== 40S ribosomal protein S19 (LOC100527647), Glycine max [C6T4Z6] ==

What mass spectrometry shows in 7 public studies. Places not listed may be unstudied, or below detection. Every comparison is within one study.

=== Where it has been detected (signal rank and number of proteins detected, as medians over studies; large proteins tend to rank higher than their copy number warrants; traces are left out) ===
seed: no. 360 of 3500 (1 study)
leaf: no. 460 of 4500 (2 studies, 400 to 510)
radicle: no. 380 of 3100 (1 study)
alternative protein food: no. 480 of 4300 (1 study)
tempeh (microbial community with Glycine max): no. 310 of 1100 (1 study)
root: no. 940 of 5500 (1 study)
tofu: no. 500 of 1300 (1 study)
miso (microbial community with Glycine max): no. 710 of 1200 (1 study)

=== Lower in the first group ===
first trifoliate leaves of soybean (Williams 82) seedlings grown hydroponically | low phosphate vs high phosphate | 1.5x (n=3)